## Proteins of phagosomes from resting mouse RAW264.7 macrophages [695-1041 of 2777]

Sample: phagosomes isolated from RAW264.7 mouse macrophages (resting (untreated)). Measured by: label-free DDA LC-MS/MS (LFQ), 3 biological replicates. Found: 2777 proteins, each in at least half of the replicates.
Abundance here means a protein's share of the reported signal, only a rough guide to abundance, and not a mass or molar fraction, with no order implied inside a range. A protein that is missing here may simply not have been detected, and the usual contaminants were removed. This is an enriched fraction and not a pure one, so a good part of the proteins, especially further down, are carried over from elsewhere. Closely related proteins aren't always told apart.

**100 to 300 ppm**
Abcf2 (ATP-binding cassette sub-family F member 2)
Abi1 (Abl interactor 1) [usual location: cytoplasm and nucleus]
Acot7 (Cytosolic acyl coenzyme A thioester hydrolase) [usual location: cytoplasm and cytosol]
Acp1 (Low molecular weight phosphotyrosine protein phosphatase) [usual location: cytoplasm]
Actr2 (Actin-related protein 2) [usual location: cytoplasm and cytoskeleton]
Adam10 (Disintegrin and metalloproteinase domain-containing protein 10) [usual location: cell membrane and Golgi]
Adar (Double-stranded RNA-specific adenosine deaminase) [usual location: cytoplasm and nucleus]
Aimp1 (Aminoacyl tRNA synthase complex-interacting multifunctional protein 1) [usual location: nucleus and cytoplasm]
Akap10 (A-kinase anchor protein 10, mitochondrial) [usual location: mitochondrion and membrane]
Aldh18a1 (Delta-1-pyrroline-5-carboxylate synthase) [usual location: mitochondrion]
Ankh (Mineralization regulator ANKH) [usual location: cell membrane]
Ano6 (Anoctamin-6) [usual location: cell membrane]
Ap1b1 (AP-1 complex subunit beta-1) [usual location: cytoplasmic vesicle and clathrin-coated vesicle membrane]
Ap2s1 (AP-2 complex subunit sigma) [usual location: cell membrane and membrane]
Api5 (Apoptosis inhibitor 5) [usual location: nucleus and cytoplasm]
Apobr (Apolipoprotein B receptor) [usual location: cell membrane]
Arcn1 (Coatomer subunit delta) [usual location: cytoplasm and Golgi]
Arhgap30 (Rho GTPase-activating protein 30) [usual location: cytoplasmic vesicle]
Arpc2 (Actin-related protein 2/3 complex subunit 2) [usual location: cytoplasm and cytoskeleton]
Arpp19 (cAMP-regulated phosphoprotein 19) [usual location: cytoplasm]
Atp11c (Phospholipid-transporting ATPase 11C) [usual location: cell membrane and endoplasmic reticulum]
Atp13a2 (Polyamine-transporting ATPase 13A2) [usual location: lysosome and late endosome membrane]
B4galt1 (Beta-1,4-galactosyltransferase 1) [usual location: Golgi and cell membrane]
Bcap31 (B-cell receptor-associated protein 31) [usual location: endoplasmic reticulum]
Birc6 (Dual E2 ubiquitin-conjugating enzyme/E3 ubiquitin-protein ligase BIRC6) [usual location: Golgi and endosome]
Bmp2k (BMP-2-inducible protein kinase) [usual location: nucleus]
Bola2 (BolA-like protein 2) [usual location: cytoplasm and nucleus]
Brox (BRO1 domain-containing protein BROX) [usual location: nucleus]
Bud23 (18S rRNA (guanine-N(7))-methyltransferase) [usual location: nucleus and nucleoplasm]
C1qbp (Complement component 1 Q subcomponent-binding protein, mitochondrial) [usual location: mitochondrion and nucleus]
C1qtnf3 (Complement C1q tumor necrosis factor-related protein 3) [usual location: secreted]
Capza2 (F-actin-capping protein subunit alpha-2)
Cct7 (T-complex protein 1 subunit eta) [usual location: cytoplasm]
Cd180 (CD180 antigen) [usual location: cell membrane]
Cd74 (H-2 class II histocompatibility antigen gamma chain) [usual location: late endosome and lysosome]
Cdc37 (Hsp90 co-chaperone Cdc37) [usual location: cytoplasm]
Cdc73 (Parafibromin) [usual location: nucleus]
Cdk1 (Cyclin-dependent kinase 1) [usual location: nucleus and cytoplasm]
Cdk17 (Cyclin-dependent kinase 17)
Cdkn2aipnl (CDKN2AIP N-terminal-like protein)
Cdt1 (DNA replication factor Cdt1) [usual location: nucleus and chromosome]
Cers2 (Ceramide synthase 2) [usual location: endoplasmic reticulum]
Cetn2 (Centrin-2) [usual location: cytoplasm and cytoskeleton]
Chchd3 (MICOS complex subunit Mic19) [usual location: mitochondrion and cytoplasm]
Ckb (Creatine kinase B-type) [usual location: cytoplasm and cytosol]
Clasp2 (CLIP-associating protein 2) [usual location: cytoplasm and cytoskeleton]
Clptm1 (Putative lipid scramblase CLPTM1) [usual location: membrane]
Cltb (Clathrin light chain B) [usual location: cytoplasmic vesicle membrane and membrane]
Cmpk1 (UMP-CMP kinase) [usual location: nucleus and cytoplasm]
Copb2 (Coatomer subunit beta') [usual location: cytoplasm and cytosol]
Cox5a (Cytochrome c oxidase subunit 5A, mitochondrial) [usual location: mitochondrion]
Cox7a2 (Cytochrome c oxidase subunit 7A2, mitochondrial) [usual location: mitochondrion]
Cpne8 (Copine-8)
Cpsf6 (Cleavage and polyadenylation specificity factor subunit 6) [usual location: nucleus and nucleoplasm]
Cr1l (Complement component receptor 1-like protein) [usual location: membrane]
Crip2 (Cysteine-rich protein 2)
Cs (Citrate synthase, mitochondrial) [usual location: mitochondrion]
Csf1r (Macrophage colony-stimulating factor 1 receptor) [usual location: cell membrane]
Ctbp2 (C-terminal-binding protein 2) [usual location: nucleus and synapse]
Ctps1 (CTP synthase 1) [usual location: cytoplasm and cytosol]
Cyb5b (Cytochrome b5 type B) [usual location: mitochondrion]
Dab2 (Disabled homolog 2) [usual location: cytoplasmic vesicle and clathrin-coated vesicle membrane]
Daglb (Diacylglycerol lipase-beta) [usual location: cell membrane]
Derpc (Decreased expression in renal and prostate cancer protein) [usual location: nucleus]
Dhx15 (ATP-dependent RNA helicase DHX15) [usual location: nucleus and nucleolus]
Dis3 (Exosome complex exonuclease RRP44) [usual location: cytoplasm and nucleus]
Dld (Dihydrolipoyl dehydrogenase, mitochondrial) [usual location: mitochondrion and nucleus]
Dnajb1 (DnaJ homolog subfamily B member 1) [usual location: cytoplasm and nucleus]
Dnajb11 (DnaJ homolog subfamily B member 11) [usual location: endoplasmic reticulum]
Dnajb6 (DnaJ homolog subfamily B member 6) [usual location: cytoplasm and perinuclear region]
Dnm2 (Dynamin-2) [usual location: cytoplasm and cytoskeleton]
Dpysl2 (Dihydropyrimidinase-related protein 2) [usual location: cytoplasm and cytosol]
Drg1 (Developmentally-regulated GTP-binding protein 1) [usual location: nucleus and cytoplasm]
Eftud2 (116 kDa U5 small nuclear ribonucleoprotein component) [usual location: nucleus]
Eif1/Eif1b (Eukaryotic translation initiation factor 1) [usual location: cytoplasm]
Eif2s1 (Eukaryotic translation initiation factor 2 subunit 1) [usual location: cytoplasm and stress granule]
Eif3a (Eukaryotic translation initiation factor 3 subunit A) [usual location: cytoplasm and cytoskeleton]
Eif3b (Eukaryotic translation initiation factor 3 subunit B) [usual location: cytoplasm and stress granule]
Eif3c (Eukaryotic translation initiation factor 3 subunit C) [usual location: cytoplasm]
Eif3f (Eukaryotic translation initiation factor 3 subunit F) [usual location: cytoplasm]
Eif4a3 (Eukaryotic initiation factor 4A-III) [usual location: nucleus and cytoplasm]
Emd (Emerin) [usual location: nucleus]
Epm2aip1 (EPM2A-interacting protein 1) [usual location: endoplasmic reticulum]
Eprs1 (Bifunctional glutamate/proline--tRNA ligase) [usual location: cytoplasm and cytosol]
Erp29 (Endoplasmic reticulum resident protein 29) [usual location: endoplasmic reticulum and melanosome]
Ess2 (Splicing factor ESS-2 homolog) [usual location: nucleus]
Etfb (Electron transfer flavoprotein subunit beta) [usual location: mitochondrion]
Exosc3 (Exosome complex component RRP40) [usual location: cytoplasm and nucleus]
Fads1 (Acyl-CoA (8-3)-desaturase) [usual location: endoplasmic reticulum and mitochondrion]
Fam168b (Myelin-associated neurite-outgrowth inhibitor) [usual location: cytoplasm and perinuclear region]
Fam98a (Protein FAM98A)
Fam98b (Protein FAM98B) [usual location: nucleus and cytoplasm]
Fcgr1 (High affinity immunoglobulin gamma Fc receptor I) [usual location: cell membrane]
Fen1 (Flap endonuclease 1) [usual location: nucleus and nucleolus]
Fkbpl (FK506-binding protein-like)
Flnb (Filamin-B) [usual location: cytoplasm and cell cortex]
Flot2 (Flotillin-2) [usual location: cell membrane and membrane]
Fn1 (Fibronectin) [usual location: secreted and extracellular space]
Ftl1 (Ferritin light chain 1) [usual location: cytoplasm and cytoplasmic vesicle]
Fxyd5 (FXYD domain-containing ion transport regulator 5) [usual location: cell membrane and basolateral cell membrane]
Fyco1 (FYVE and coiled-coil domain-containing protein 1) [usual location: cytoplasmic vesicle and autophagosome]
Glg1 (Golgi apparatus protein 1) [usual location: cell membrane and Golgi]
Gls (Glutaminase kidney isoform, mitochondrial) [usual location: mitochondrion and cytoplasm]
Gnaq (Guanine nucleotide-binding protein G(q) subunit alpha) [usual location: cell membrane and Golgi]
Gpd2 (Glycerol-3-phosphate dehydrogenase, mitochondrial) [usual location: mitochondrion]
H1-3 (Histone H1.3) [usual location: nucleus and chromosome]
H1-4 (Histone H1.4) [usual location: nucleus and chromosome]
H1-5 (Histone H1.5) [usual location: nucleus and chromosome]
Hgs (Hepatocyte growth factor-regulated tyrosine kinase substrate) [usual location: cytoplasm and early endosome membrane]
Hmgb2 (High mobility group protein B2) [usual location: nucleus and chromosome]
Hmox2 (Heme oxygenase 2) [usual location: microsome membrane and endoplasmic reticulum]
Hsd17b12 (Very-long-chain 3-oxoacyl-CoA reductase) [usual location: endoplasmic reticulum]
Icam1 (Intercellular adhesion molecule 1) [usual location: membrane]
Idh1 (Isocitrate dehydrogenase [NADP] cytoplasmic) [usual location: cytoplasm and cytosol]
Ifitm2 (Interferon-induced transmembrane protein 2) [usual location: cell membrane and lysosome]
Igfbp4 (Insulin-like growth factor-binding protein 4) [usual location: secreted]
Ik (Protein Red) [usual location: nucleus and nucleoplasm]
Ilk (Scaffold protein ILK) [usual location: cell junction and focal adhesion]
Inip (SOSS complex subunit C) [usual location: nucleus]
Ist1 (IST1 homolog) [usual location: cytoplasmic vesicle and cytoplasm]
Itch (E3 ubiquitin-protein ligase Itchy) [usual location: cell membrane and cytoplasm]
Itm2b (Integral membrane protein 2B) [usual location: Golgi and cell membrane]
Itsn2 (Intersectin-2) [usual location: cytoplasm]
Jak1 (Tyrosine-protein kinase JAK1) [usual location: endomembrane system]
Kif2a (Kinesin-like protein KIF2A) [usual location: cytoplasm and cytoskeleton]
Kpna2 (Importin subunit alpha-1) [usual location: cytoplasm and nucleus]
Kpnb1 (Importin subunit beta-1) [usual location: cytoplasm and nucleus]
Larp4b (La-related protein 4B) [usual location: cytoplasm and cytosol]
Ldlr (Low-density lipoprotein receptor) [usual location: cell membrane and membrane]
Lgals8 (Galectin-8) [usual location: cytoplasmic vesicle and cytoplasm]
Lima1 (LIM domain and actin-binding protein 1) [usual location: cytoplasm and cell junction]
Lman1 (Protein ERGIC-53) [usual location: endoplasmic reticulum and Golgi]
Lmbrd1 (Lysosomal cobalamin transport escort protein LMBD1) [usual location: endoplasmic reticulum and lysosome]
Lmnb2 (Lamin-B2) [usual location: nucleus]
Lpxn (Leupaxin) [usual location: cytoplasm and cell junction]
Lrpprc (Leucine-rich PPR motif-containing protein, mitochondrial) [usual location: mitochondrion and nucleus]
Lrrc59 (Leucine-rich repeat-containing protein 59) [usual location: microsome membrane and endoplasmic reticulum]
Lsm14b (Protein LSM14 homolog B) [usual location: cytoplasm and cytoplasmic ribonucleoprotein granule]
Ly86 (Lymphocyte antigen 86) [usual location: secreted and extracellular space]
Macroh2a1 (Core histone macro-H2A.1) [usual location: nucleus and chromosome]
Map4 (Microtubule-associated protein 4) [usual location: cytoplasm and cytoskeleton]
Mat2a (S-adenosylmethionine synthase isoform type-2)
Mcm3 (DNA replication licensing factor MCM3) [usual location: nucleus and chromosome]
Mcm5 (DNA replication licensing factor MCM5) [usual location: nucleus and chromosome]
Mettl3 (N(6)-adenosine-methyltransferase catalytic subunit METTL3) [usual location: nucleus and cytoplasm]
Mfsd1 (Lysosomal dipeptide transporter MFSD1) [usual location: lysosome]
Mif (Macrophage migration inhibitory factor) [usual location: secreted and cytoplasm]
Mtdh (Protein LYRIC) [usual location: endoplasmic reticulum and nucleus]
Mthfd1 (C-1-tetrahydrofolate synthase, cytoplasmic) [usual location: cytoplasm]
Mycbp (c-Myc-binding protein) [usual location: cytoplasm and nucleus]
Myo18a (Unconventional myosin-XVIIIa) [usual location: Golgi and cytoplasm]
Myo1c (Unconventional myosin-Ic) [usual location: cytoplasm and nucleus]
Myo1e (Unconventional myosin-Ie) [usual location: cytoplasm and cell junction]
Myo1f (Unconventional myosin-If)
Naca (Nascent polypeptide-associated complex subunit alpha) [usual location: cytoplasm and nucleus]
Nars1 (Asparagine--tRNA ligase, cytoplasmic) [usual location: cytoplasm]
Ncor1 (Nuclear receptor corepressor 1) [usual location: nucleus]
Ndufa7 (NADH dehydrogenase [ubiquinone] 1 alpha subcomplex subunit 7) [usual location: mitochondrion]
Ndufb4 (NADH dehydrogenase [ubiquinone] 1 beta subcomplex subunit 4) [usual location: mitochondrion]
Ndufs6 (NADH dehydrogenase [ubiquinone] iron-sulfur protein 6, mitochondrial) [usual location: mitochondrion]
Nedd8 (Ubiquitin-like protein NEDD8) [usual location: nucleus]
Nfya (Nuclear transcription factor Y subunit alpha) [usual location: nucleus]
Nme2 (Nucleoside diphosphate kinase B) [usual location: cytoplasm and cell projection]
Nomo1 (BOS complex subunit NOMO1) [usual location: endoplasmic reticulum]
Nsun2 (RNA cytosine C(5)-methyltransferase NSUN2) [usual location: nucleus and nucleolus]
Nucb1 (Nucleobindin-1) [usual location: Golgi and cytoplasm]
Numa1 (Nuclear mitotic apparatus protein 1) [usual location: nucleus and nucleoplasm]
Osbpl1a (Oxysterol-binding protein-related protein 1) [usual location: late endosome]
Oxct1 (Succinyl-CoA:3-ketoacid coenzyme A transferase 1, mitochondrial) [usual location: mitochondrion]
P10404 (MLV-related proviral Env polyprotein) [usual location: virion membrane and cell membrane]
P33monox (Putative monooxygenase p33MONOX) [usual location: cytoplasm]
Pcnp (PEST proteolytic signal-containing nuclear protein) [usual location: nucleus]
Pdia4 (Protein disulfide-isomerase A4) [usual location: endoplasmic reticulum and melanosome]
Pgam1 (Phosphoglycerate mutase 1)
Phf8 (Histone lysine demethylase PHF8) [usual location: nucleus and nucleolus]
Plek (Pleckstrin)
Plekho2 (Pleckstrin homology domain-containing family O member 2)
Plod3 (Multifunctional procollagen lysine hydroxylase and glycosyltransferase LH3) [usual location: rough endoplasmic reticulum and endoplasmic reticulum]
Plrg1 (Pleiotropic regulator 1) [usual location: nucleus]
Polr2a (DNA-directed RNA polymerase II subunit RPB1) [usual location: nucleus and cytoplasm]
Ppib (Peptidyl-prolyl cis-trans isomerase B) [usual location: endoplasmic reticulum and melanosome]
Ppid (Peptidyl-prolyl cis-trans isomerase D) [usual location: cytoplasm and nucleus]
Ppil1 (Peptidyl-prolyl cis-trans isomerase-like 1) [usual location: nucleus]
Ppm1m (Protein phosphatase 1M) [usual location: nucleus]
Ppp1r8 (Nuclear inhibitor of protein phosphatase 1) [usual location: nucleus]
Ppp2r1a (Serine/threonine-protein phosphatase 2A 65 kDa regulatory subunit A alpha isoform) [usual location: cytoplasm and nucleus]
Prdx6 (Peroxiredoxin-6) [usual location: cytoplasm and lysosome]
Prpf8 (Pre-mRNA-processing-splicing factor 8) [usual location: nucleus]
Prpsap1 (Phosphoribosyl pyrophosphate synthase-associated protein 1)
Prrc2a (Protein PRRC2A) [usual location: cytoplasm and nucleus]
Prrc2b (Protein PRRC2B)
Psap (Prosaposin) [usual location: secreted and lysosome]
Ptbp1 (Polypyrimidine tract-binding protein 1) [usual location: nucleus]
Ptma (Prothymosin alpha) [usual location: nucleus]
Ptp4a2 (Protein tyrosine phosphatase type IVA 2) [usual location: cell membrane and early endosome]
Ptpn2 (Tyrosine-protein phosphatase non-receptor type 2) [usual location: endoplasmic reticulum and nucleus]
Ptpra (Receptor-type tyrosine-protein phosphatase alpha) [usual location: cell membrane and cell junction]
Qki (KH domain-containing RNA-binding protein QKI) [usual location: cytoplasm and nucleus]
Rab22a (Ras-related protein Rab-22A) [usual location: endosome membrane and cell membrane]
Rab5a (Ras-related protein Rab-5A) [usual location: cell membrane and early endosome membrane]
Rab7b (Ras-related protein Rab-7b) [usual location: late endosome and lysosome]
Rab9a (Ras-related protein Rab-9A) [usual location: cell membrane and endoplasmic reticulum]
Rack1 (Small ribosomal subunit protein RACK1) [usual location: cell membrane and cytoplasm]
Rasa4 (Ras GTPase-activating protein 4) [usual location: cytoplasm and cytosol]
Rbm26 (RNA-binding protein 26)
Rbm7 (RNA-binding protein 7) [usual location: nucleus and nucleoplasm]
Rfc5 (Replication factor C subunit 5) [usual location: nucleus]
Rpia (Ribose-5-phosphate isomerase)
Rpl15 (Large ribosomal subunit protein eL15) [usual location: cytoplasm]
Rpl19 (Large ribosomal subunit protein eL19) [usual location: cytoplasm]
Rpl21 (Large ribosomal subunit protein eL21) [usual location: cytoplasm and cytosol]
Rpl26 (Large ribosomal subunit protein uL24) [usual location: cytoplasm]
Rpl27 (Large ribosomal subunit protein eL27) [usual location: cytoplasm and cytosol]
Rpl30 (Large ribosomal subunit protein eL30) [usual location: cytoplasm]
Rpl5 (Large ribosomal subunit protein uL18) [usual location: cytoplasm and nucleus]
Rps13 (Small ribosomal subunit protein uS15) [usual location: cytoplasm and nucleus]
Rps17 (Small ribosomal subunit protein eS17) [usual location: cytoplasm and nucleus]
Rps21 (Small ribosomal subunit protein eS21) [usual location: cytoplasm and cytosol]
Rps25 (Small ribosomal subunit protein eS25) [usual location: cytoplasm]
Rps6 (Small ribosomal subunit protein eS6) [usual location: cytoplasm and nucleus]
Rps9 (Small ribosomal subunit protein uS4) [usual location: cytoplasm and nucleus]
Rxrb (Retinoic acid receptor RXR-beta) [usual location: nucleus and cytoplasm]
S100a10 (Protein S100-A10)
Sacm1l (Phosphatidylinositol-3-phosphatase SAC1) [usual location: endoplasmic reticulum and Golgi]
Scaf8 (SR-related and CTD-associated factor 8) [usual location: nucleus]
Scarb1 (Scavenger receptor class B member 1) [usual location: cell membrane and membrane]
Sdf2l1 (Stromal cell-derived factor 2-like protein 1) [usual location: endoplasmic reticulum]
Sec22b (Vesicle-trafficking protein SEC22b) [usual location: endoplasmic reticulum and Golgi]
Septin11 (Septin-11) [usual location: cytoplasm and cytoskeleton]
Septin7 (Septin-7) [usual location: cytoplasm and chromosome]
Serbp1 (SERPINE1 mRNA-binding protein 1) [usual location: cytoplasm and nucleus]
Serinc1 (Serine incorporator 1) [usual location: endoplasmic reticulum]
Serinc3 (Serine incorporator 3) [usual location: cell membrane and Golgi]
Sf3a1 (Splicing factor 3A subunit 1) [usual location: nucleus]
Sf3b1 (Splicing factor 3B subunit 1) [usual location: nucleus]
Sgpl1 (Sphingosine-1-phosphate lyase 1) [usual location: endoplasmic reticulum]
Shb (SH2 domain-containing adapter protein B) [usual location: cytoplasm and cell membrane]
Shc1 (SHC-transforming protein 1) [usual location: cytoplasm and cell junction]
Slc12a2 (Solute carrier family 12 member 2) [usual location: basolateral cell membrane]
Slc16a10 (Monocarboxylate transporter 10) [usual location: cell membrane and basolateral cell membrane]
Slc16a3 (Monocarboxylate transporter 4) [usual location: cell membrane and basolateral cell membrane]
Slc17a5 (Sialin) [usual location: basolateral cell membrane and cytoplasmic vesicle]
Slc4a7 (Sodium bicarbonate cotransporter 3) [usual location: basolateral cell membrane and apical cell membrane]
Slc6a12 (Sodium- and chloride-dependent betaine transporter) [usual location: basolateral cell membrane and cell membrane]
Slc7a1 (High affinity cationic amino acid transporter 1) [usual location: cell membrane]
Slc7a6 (Y+L amino acid transporter 2) [usual location: cell membrane]
Smc2 (Structural maintenance of chromosomes protein 2) [usual location: nucleus and cytoplasm]
Snap29 (Synaptosomal-associated protein 29) [usual location: cytoplasm and Golgi]
Snrpd3 (Small nuclear ribonucleoprotein Sm D3) [usual location: cytoplasm and cytosol]
Snrpf (Small nuclear ribonucleoprotein F) [usual location: cytoplasm and cytosol]
Snrpg (Small nuclear ribonucleoprotein G) [usual location: cytoplasm and cytosol]
Snx2 (Sorting nexin-2) [usual location: early endosome membrane and cell projection]
Snx5 (Sorting nexin-5) [usual location: endosome and early endosome]
Spred1 (Sprouty-related, EVH1 domain-containing protein 1) [usual location: cell membrane and membrane]
Sqstm1 (Sequestosome-1) [usual location: cytoplasmic vesicle and autophagosome]
Srsf6 (Serine/arginine-rich splicing factor 6) [usual location: nucleus]
Srsf7 (Serine/arginine-rich splicing factor 7) [usual location: nucleus and cytoplasm]
Steap3 (Metalloreductase STEAP3) [usual location: endosome membrane]
Stk11ip (Serine/threonine-protein kinase 11-interacting protein) [usual location: cytoplasm]
Stoml2 (Stomatin-like protein 2, mitochondrial) [usual location: cell membrane and mitochondrion]
Stt3a (Dolichyl-diphosphooligosaccharide--protein glycosyltransferase subunit STT3A) [usual location: endoplasmic reticulum]
Stxbp1 (Syntaxin-binding protein 1) [usual location: cytoplasm and cytosol]
Stxbp2 (Syntaxin-binding protein 2)
Suclg2 (Succinate--CoA ligase [GDP-forming] subunit beta, mitochondrial) [usual location: mitochondrion]
Sumo2/Sumo3 (Small ubiquitin-related modifier 2) [usual location: nucleus and pml body]
Supt16h (FACT complex subunit SPT16) [usual location: nucleus and chromosome]
Syk (Tyrosine-protein kinase SYK) [usual location: cell membrane and cytoplasm]
Syncrip (Heterogeneous nuclear ribonucleoprotein Q) [usual location: nucleus and nucleoplasm]
Tapbp (Tapasin) [usual location: endoplasmic reticulum]
Tbc1d5 (TBC1 domain family member 5) [usual location: endosome membrane and cytoplasmic vesicle]
Tbl1xr1 (F-box-like/WD repeat-containing protein TBL1XR1) [usual location: nucleus]
Tcf19 (Transcription factor 19-like protein) [usual location: nucleus]
Tent4b (Terminal nucleotidyltransferase 4B) [usual location: nucleus and nucleolus]
Tfe3 (Transcription factor E3) [usual location: cytoplasm and cytosol]
Tlr2 (Toll-like receptor 2) [usual location: cell membrane and cytoplasmic vesicle]
Tlr9 (Toll-like receptor 9) [usual location: endoplasmic reticulum and endosome]
Tm9sf3 (Transmembrane 9 superfamily member 3) [usual location: membrane]
Tmem106b (Transmembrane protein 106B) [usual location: late endosome membrane and lysosome]
Tmem176b (Transmembrane protein 176B) [usual location: nucleus]
Tmem192 (Transmembrane protein 192) [usual location: lysosome and late endosome]
Tmem30a (Cell cycle control protein 50A) [usual location: membrane and cell membrane]
Tmem43 (Transmembrane protein 43) [usual location: endoplasmic reticulum and nucleus]
Tmem63a (Mechanosensitive cation channel TMEM63A) [usual location: lysosome and early endosome membrane]
Tmsb4x (Thymosin beta-4) [usual location: cytoplasm and cytoskeleton]
Tomm40 (Mitochondrial import receptor subunit TOM40 homolog) [usual location: mitochondrion]
Tpcn1 (Two pore calcium channel protein 1) [usual location: lysosome and endosome membrane]
Tpcn2 (Two pore channel protein 2) [usual location: late endosome membrane and lysosome]
Trafd1 (TRAF-type zinc finger domain-containing protein 1)
Trip12 (E3 ubiquitin-protein ligase TRIP12) [usual location: nucleus and nucleoplasm]
Trip6 (Thyroid receptor-interacting protein 6) [usual location: cytoplasm and cytoskeleton]
Trir (Telomerase RNA component interacting RNase)
Ttc9c (Tetratricopeptide repeat protein 9C)
Tubb6 (Tubulin beta-6 chain) [usual location: cytoplasm and cytoskeleton]
Txnl1 (Thioredoxin-like protein 1) [usual location: cytoplasm and nucleus]
U2af1 (Splicing factor U2AF 35 kDa subunit) [usual location: nucleus]
Ubtf (Nucleolar transcription factor 1) [usual location: nucleus and nucleolus]
Ubxn4 (UBX domain-containing protein 4) [usual location: endoplasmic reticulum and nucleus]
Upf1 (Regulator of nonsense transcripts 1) [usual location: cytoplasm and p-body]
Uqcrc1 (Cytochrome b-c1 complex subunit 1, mitochondrial) [usual location: mitochondrion]
Uqcrq (Cytochrome b-c1 complex subunit 8) [usual location: mitochondrion]
Usp14 (Ubiquitin carboxyl-terminal hydrolase 14) [usual location: cytoplasm and cell membrane]
Vars1 (Valine--tRNA ligase)
Wac (WW domain-containing adapter protein with coiled-coil) [usual location: nucleus]
Wdhd1 (WD repeat and HMG-box DNA-binding protein 1) [usual location: nucleus and nucleoplasm]
Ywhab (14-3-3 protein beta/alpha) [usual location: cytoplasm and melanosome]
Ywhah (14-3-3 protein eta) [usual location: cytoplasm]
Zc3hav1 (Zinc finger CCCH-type antiviral protein 1) [usual location: cytoplasm and nucleus]
Zfand2b (AN1-type zinc finger protein 2B) [usual location: endoplasmic reticulum]
Zmpste24 (CAAX prenyl protease 1 homolog) [usual location: endoplasmic reticulum and nucleus]

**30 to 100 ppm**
Agps (Alkyldihydroxyacetonephosphate synthase, peroxisomal) [usual location: peroxisome]
Akr7a2 (Aflatoxin B1 aldehyde reductase member 2) [usual location: mitochondrion and Golgi]
Anxa3 (Annexin A3)
Atl3 (Atlastin-3) [usual location: endoplasmic reticulum]
Atp2b4 (Plasma membrane calcium-transporting ATPase 4) [usual location: membrane and cell projection]
Atp9b (Probable phospholipid-transporting ATPase IIB) [usual location: Golgi]
Capzb (F-actin-capping protein subunit beta) [usual location: cytoplasm and cytoskeleton]
Cdkn2aip (CDKN2A-interacting protein) [usual location: nucleus and nucleoplasm]
Chmp2b (Charged multivesicular body protein 2b) [usual location: cytoplasm and cytosol]
Cox6b1 (Cytochrome c oxidase subunit 6B1) [usual location: mitochondrion]
Crtc2 (CREB-regulated transcription coactivator 2) [usual location: cytoplasm and nucleus]
Csnk1d (Casein kinase I isoform delta) [usual location: cytoplasm and nucleus]
Dnaja2 (DnaJ homolog subfamily A member 2) [usual location: membrane]
Dync1i2 (Cytoplasmic dynein 1 intermediate chain 2) [usual location: cytoplasm and cytoskeleton]
Eif3e (Eukaryotic translation initiation factor 3 subunit E) [usual location: cytoplasm and nucleus]
Eif4b (Eukaryotic translation initiation factor 4B)
Gnas (Guanine nucleotide-binding protein G(s) subunit alpha isoforms short) [usual location: cell membrane]
Gpr137b (Integral membrane protein GPR137B) [usual location: lysosome]
Hcls1 (Hematopoietic lineage cell-specific protein) [usual location: mitochondrion]
Ilkap (Integrin-linked kinase-associated serine/threonine phosphatase 2C) [usual location: cytoplasm]
Lilrb4a (Leukocyte immunoglobulin-like receptor subfamily B member 4A) [usual location: cell membrane]
Mybbp1a (Myb-binding protein 1A) [usual location: nucleus and nucleolus]
Myo1g (Unconventional myosin-Ig) [usual location: cell membrane and cell projection]
Nectin1 (Nectin-1) [usual location: cell membrane and cell junction]
Nop56 (Nucleolar protein 56) [usual location: nucleus and nucleolus]
Pla2g4a (Cytosolic phospholipase A2) [usual location: cytoplasm and Golgi]
Pld1 (Phospholipase D1) [usual location: cytoplasm and perinuclear region]
Poldip3 (Polymerase delta-interacting protein 3) [usual location: nucleus and cytoplasm]
Rab11fip5 (Rab11 family-interacting protein 5) [usual location: cytoplasm and recycling endosome membrane]
Rbbp4 (Histone-binding protein RBBP4) [usual location: nucleus and chromosome]
Rnf13 (E3 ubiquitin-protein ligase RNF13) [usual location: endoplasmic reticulum and late endosome membrane]
Rock1 (Rho-associated protein kinase 1) [usual location: cytoplasm and cytoskeleton]
Smarce1 (SWI/SNF-related matrix-associated actin-dependent regulator of chromatin subfamily E member 1) [usual location: nucleus]
Spcs2 (Signal peptidase complex subunit 2) [usual location: endoplasmic reticulum]
Ssr1 (Translocon-associated protein subunit alpha) [usual location: endoplasmic reticulum]
Tra2b (Transformer-2 protein homolog beta) [usual location: nucleus]
Uhrf1 (E3 ubiquitin-protein ligase UHRF1) [usual location: nucleus]
Xaf1 (XIAP-associated factor 1) [usual location: cytoplasm and nucleus]